== Protein FATTY ACID EXPORT 3, chloroplastic (FAX3) in Arabidopsis thaliana [Q9ZVH7] ==

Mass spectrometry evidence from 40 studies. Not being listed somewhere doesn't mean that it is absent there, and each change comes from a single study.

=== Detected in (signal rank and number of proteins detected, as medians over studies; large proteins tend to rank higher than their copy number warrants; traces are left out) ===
• cell suspension culture	#730 of 4800 (1 study)
• cultured cells	#980 of 3500 (3 studies, 610 to 1400)
• mature pollen	#1000 of 3700 (1 study)
• leaf trichomes	#510 of 940 (1 study)
• leaf	#960 of 2800 (6 studies, 670 to 1400)
• seedling	#1400 of 4600 (10 studies, middle half 1100 to 1600)
• whole plant	#1600 of 4600 (5 studies, 1300 to 4000)
• dry seed	#1300 of 2800 (1 study)
• seed	#2400 of 7800 (1 study)
• shoot	#2300 of 5200 (4 studies, 1600 to 3600)
• rosette	#2400 of 4600 (2 studies, 2200 to 2600)
• root	#2500 of 4700 (4 studies, 1400 to 4400)
• leaf epidermis	#2400 of 3700 (1 study)

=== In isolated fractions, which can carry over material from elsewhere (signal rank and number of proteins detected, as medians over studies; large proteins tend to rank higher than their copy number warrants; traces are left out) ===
• seed, polysomes	#390 of 5300 (1 study)
• chloroplasts	#460 of 3700 (1 study)
• leaf, thylakoid membranes	#420 of 2000 (1 study)
• root, plasma membrane	#640 of 4800 (1 study)
• shoot, thylakoids	#480 of 2600 (1 study)
• seed, monosomes	#1200 of 6300 (1 study)

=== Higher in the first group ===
• Cvi-0 vs Col-0, imbibed seeds, monosomal fraction [seeds of Arabidopsis thaliana accession Cvi-0 vs seeds of Arabidopsis thaliana accession Col-0]: 2.4-fold (n=3)